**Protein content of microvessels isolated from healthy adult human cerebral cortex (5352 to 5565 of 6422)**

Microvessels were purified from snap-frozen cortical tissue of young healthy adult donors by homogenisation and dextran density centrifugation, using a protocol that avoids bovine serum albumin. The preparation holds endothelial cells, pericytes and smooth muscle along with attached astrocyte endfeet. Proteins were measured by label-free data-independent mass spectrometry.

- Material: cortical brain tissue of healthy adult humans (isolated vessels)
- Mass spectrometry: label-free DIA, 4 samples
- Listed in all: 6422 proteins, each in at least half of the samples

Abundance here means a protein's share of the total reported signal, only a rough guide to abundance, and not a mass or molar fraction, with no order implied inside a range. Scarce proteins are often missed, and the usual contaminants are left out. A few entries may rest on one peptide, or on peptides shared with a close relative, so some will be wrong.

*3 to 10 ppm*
Gene	Protein
AATF	Protein AATF
ABCD1	ATP-binding cassette sub-family D member 1
ABCD4	Lysosomal cobalamin transporter ABCD4
ACTR5	Actin-related protein 5
ACVRL1	Activin receptor type-1-like
ADCY6	Adenylate cyclase type 6
ADGRG1	Adhesion G-protein coupled receptor G1
ADGRL1	Adhesion G protein-coupled receptor L1
AFM	Afamin
AIF1	Allograft inflammatory factor 1
AKAP17A	A-kinase anchor protein 17A
ALDH1L2	Mitochondrial 10-formyltetrahydrofolate dehydrogenase
ANAPC10	Anaphase-promoting complex subunit 10
AP5B1	AP-5 complex subunit beta-1
APCDD1	Protein APCDD1
APIP	Methylthioribulose-1-phosphate dehydratase
ARHGAP18	Rho GTPase-activating protein 18
ARHGEF9	Rho guanine nucleotide exchange factor 9
ARID4B	AT-rich interactive domain-containing protein 4B
ARIH1	E3 ubiquitin-protein ligase ARIH1
ASB9	Ankyrin repeat and SOCS box protein 9
ASCC1	Activating signal cointegrator 1 complex subunit 1
ASPHD2	Aspartate beta-hydroxylase domain-containing protein 2
ATP8B1	Phospholipid-transporting ATPase IC
BMAL1	Basic helix-loop-helix ARNT-like protein 1
BTAF1	TATA-binding protein-associated factor 172
BTN3A2	Butyrophilin subfamily 3 member A2
C5	Complement C5
C6orf89	Bombesin receptor-activated protein C6orf89
CA10	Carbonic anhydrase-related protein 10
CALCOCO2	Calcium-binding and coiled-coil domain-containing protein 2
CAMKK2	Calcium/calmodulin-dependent protein kinase kinase 2
CAND2	Cullin-associated NEDD8-dissociated protein 2
CASP1	Caspase-1
CC2D1B	Coiled-coil and C2 domain-containing protein 1B
CDK19	Cyclin-dependent kinase 19
CES2	Cocaine esterase
CHLSN	Protein cholesin
CHN1	N-chimaerin
CHST12	Carbohydrate sulfotransferase 12
CLEC2L	C-type lectin domain family 2 member L
CLSTN3	Calsyntenin-3
CNOT3	CCR4-NOT transcription complex subunit 3
CNOT7	CCR4-NOT transcription complex subunit 7
COA3	Cytochrome c oxidase assembly factor 3 homolog, mitochondrial
COTL1	Coactosin-like protein
CSNK1E	Casein kinase I isoform epsilon
CTNNA3	Catenin alpha-3
CWC27	Spliceosome-associated protein CWC27 homolog
DACH1	Dachshund homolog 1
DCUN1D3	DCN1-like protein 3
DHX16	Pre-mRNA-splicing factor ATP-dependent RNA helicase DHX16
DHX35	Probable ATP-dependent RNA helicase DHX35
DNAJC16	DnaJ homolog subfamily C member 16
DNPH1	5-hydroxymethyl-dUMP N-hydrolase
EBAG9	Receptor-binding cancer antigen expressed on SiSo cells
EEFSEC	Selenocysteine-specific elongation factor
EFCAB14	EF-hand calcium-binding domain-containing protein 14
EFL1	Elongation factor-like GTPase 1
EPHB3	Ephrin type-B receptor 3
ERCC3	General transcription and DNA repair factor IIH helicase/translocase subunit XPB
ERO1B	ERO1-like protein beta
F5	Coagulation factor V
FAM171A2	Protein FAM171A2
FBXO21	F-box only protein 21
FCSK	L-fucose kinase
FERMT3	Fermitin family homolog 3
FILIP1L	Filamin A-interacting protein 1-like
FNBP4	Formin-binding protein 4
FRY	Protein furry homolog
FXN	Frataxin, mitochondrial
FXYD7	FXYD domain-containing ion transport regulator 7
GABARAPL1	Gamma-aminobutyric acid receptor-associated protein-like 1
GGA3	ADP-ribosylation factor-binding protein GGA3
GIMAP2	GTPase IMAP family member 2
GPLD1	Phosphatidylinositol-glycan-specific phospholipase D
GRAMD2B	GRAM domain-containing protein 2B
GRIPAP1	GRIP1-associated protein 1
GTF3C5	General transcription factor 3C polypeptide 5
HCLS1	Hematopoietic lineage cell-specific protein
HERPUD1	Homocysteine-responsive endoplasmic reticulum-resident ubiquitin-like domain member 1 protein
HPS6	BLOC-2 complex member HPS6
HS2ST1	Heparan sulfate 2-O-sulfotransferase 1
IFNAR2	Interferon alpha/beta receptor 2
IGKV3D-20	Immunoglobulin kappa variable 3D-20
INTS3	Integrator complex subunit 3
IRF9	Interferon regulatory factor 9
JPH1	Junctophilin-1
KALRN	Kalirin
KAT5	Histone acetyltransferase KAT5
KCNAB1	Voltage-gated potassium channel subunit beta-1
KCTD1	BTB/POZ domain-containing protein KCTD1
KDM3B	Lysine-specific demethylase 3B
KIDINS220	Kinase D-interacting substrate of 220 kDa
KLHL15	Kelch-like protein 15
KLHL42	Kelch-like protein 42
L3HYPDH	Trans-3-hydroxy-L-proline dehydratase
LONP2	Lon protease homolog 2, peroxisomal
LRCH1	Leucine-rich repeat and calponin homology domain-containing protein 1
MACO1	Macoilin
MAN1B1	Endoplasmic reticulum mannosyl-oligosaccharide 1,2-alpha-mannosidase
MANBA	Beta-mannosidase
MAX	Protein max
MBD2	Methyl-CpG-binding domain protein 2
MCC	Colorectal mutant cancer protein
MEF2D	Myocyte-specific enhancer factor 2D
METTL17	Ribosome assembly protein METTL17, mitochondrial
MIB1	E3 ubiquitin-protein ligase MIB1
MON1B	Vacuolar fusion protein MON1 homolog B
MORC2	ATPase MORC2
MRPL43	Large ribosomal subunit protein mL43
MRPS25	Small ribosomal subunit protein mS25
MRPS5	Small ribosomal subunit protein uS5m
MSH3	DNA mismatch repair protein Msh3
MTPN	Myotrophin
NEU1	Sialidase-1
NIPAL3	NIPA-like protein 3
NIPBL	Nipped-B-like protein
NMT2	Glycylpeptide N-tetradecanoyltransferase 2
NPM2	Nucleoplasmin-2
NPTX2	Neuronal pentraxin-2
NR2C2	Nuclear receptor subfamily 2 group C member 2
NUDT9	ADP-ribose pyrophosphatase, mitochondrial
OLIG2/OLIG3/OLIG1	Oligodendrocyte transcription factor 2
OPHN1	Oligophrenin-1
OSTM1	Osteopetrosis-associated transmembrane protein 1
PARD6G	Partitioning defective 6 homolog gamma
PCSK6	Proprotein convertase subtilisin/kexin type 6
PDE6D	Retinal rod rhodopsin-sensitive cGMP 3',5'-cyclic phosphodiesterase subunit delta
PEX10	Peroxisome biogenesis factor 10
PFAS	Phosphoribosylformylglycinamidine synthase
PHF1	PHD finger protein 1
PID1	PTB-containing, cubilin and LRP1-interacting protein
PLEKHB1	Pleckstrin homology domain-containing family B member 1
PLEKHF2	Pleckstrin homology domain-containing family F member 2
PNPLA7	Patatin-like phospholipase domain-containing protein 7
POLR2M	DNA-directed RNA polymerase II subunit GRINL1A
POLR3A	DNA-directed RNA polymerase III subunit RPC1
POLR3C	DNA-directed RNA polymerase III subunit RPC3
POMT2	Protein O-mannosyl-transferase 2
PPT2	Lysosomal thioesterase PPT2
PREX2	Phosphatidylinositol 3,4,5-trisphosphate-dependent Rac exchanger 2 protein
PSD2	PH and SEC7 domain-containing protein 2
PSMD10	26S proteasome non-ATPase regulatory subunit 10
PSME3	Proteasome activator complex subunit 3
PUDP	Pseudouridine-5'-phosphatase
PXMP2	Peroxisomal membrane protein 2
PYCARD	Apoptosis-associated speck-like protein containing a CARD
PYCR2	Pyrroline-5-carboxylate reductase 2
PYGL	Glycogen phosphorylase, liver form
PYM1	Partner of Y14 and mago
RAB25	Ras-related protein Rab-25
RABGGTB	Geranylgeranyl transferase type-2 subunit beta
RAP1GAP	Rap1 GTPase-activating protein 1
RASL12	Ras-like protein family member 12
RBBP6	E3 ubiquitin-protein ligase RBBP6
RBPMS2	RNA-binding protein with multiple splicing 2
RHBDF1	Inactive rhomboid protein 1
RIMS3	Regulating synaptic membrane exocytosis protein 3
RNF11	RING finger protein 11
RNF213	E3 ubiquitin-protein ligase RNF213
RRP1	Ribosomal RNA processing protein 1 homolog A
RWDD1	RWD domain-containing protein 1
RXRB	Retinoic acid receptor RXR-beta
SAP130	Histone deacetylase complex subunit SAP130
SBNO1	Protein strawberry notch homolog 1
SC5D	Lathosterol oxidase
SCARF1	Scavenger receptor class F member 1
SEPSECS	O-phosphoseryl-tRNA(Sec) selenium transferase
SERAC1	Protein SERAC1
SGF29	SAGA-associated factor 29
SH2B1	SH2B adapter protein 1
SLC1A1	Excitatory amino acid transporter 3
SLC25A32	Solute carrier family 25 member 32
SLC39A6	Zinc transporter ZIP6
SMAD5	Mothers against decapentaplegic homolog 5
SMAP	Small acidic protein
SMARCD2	SWI/SNF-related matrix-associated actin-dependent regulator of chromatin subfamily D member 2
SNAPIN	SNARE-associated protein Snapin
SNX13	Sorting nexin-13
SOS1	Son of sevenless homolog 1
SPIRE1	Protein spire homolog 1
SPRY4	Protein sprouty homolog 4
SRGN	Serglycin
SRXN1	Sulfiredoxin-1
ST3GAL6	Type 2 lactosamine alpha-2,3-sialyltransferase
STAMBPL1	AMSH-like protease
STARD10	START domain-containing protein 10
STIM2	Stromal interaction molecule 2
TBC1D1	TBC1 domain family member 1
TBC1D13	TBC1 domain family member 13
TDRKH	Tudor and KH domain-containing protein
TECPR2	Tectonin beta-propeller repeat-containing protein 2
TFCP2	Alpha-globin transcription factor CP2
TMED8	Protein TMED8
TMEM160	Transmembrane protein 160
TMEM229A	Transmembrane protein 229A
TMEM259	Membralin
TMUB2	Transmembrane and ubiquitin-like domain-containing protein 2
TP53I3	Quinone oxidoreductase PIG3
TRAPPC12	Trafficking protein particle complex subunit 12
TRIM24	Transcription intermediary factor 1-alpha
TRMT11	tRNA (guanine(10)-N(2))-methyltransferase TRMT11
TRUB1	Pseudouridylate synthase TRUB1
TTPAL	Alpha-tocopherol transfer protein-like
UBAC2	Ubiquitin-associated domain-containing protein 2
UCK1	Uridine-cytidine kinase 1
UNC93B1	Protein unc-93 homolog B1
USP46	Ubiquitin carboxyl-terminal hydrolase 46
WDR33	pre-mRNA 3' end processing protein WDR33
WFIKKN2	WAP, Kazal, immunoglobulin, Kunitz and NTR domain-containing protein 2
WWP2	NEDD4-like E3 ubiquitin-protein ligase WWP2
ZMAT4	Zinc finger matrin-type protein 4
ZYG11B	Protein zyg-11 homolog B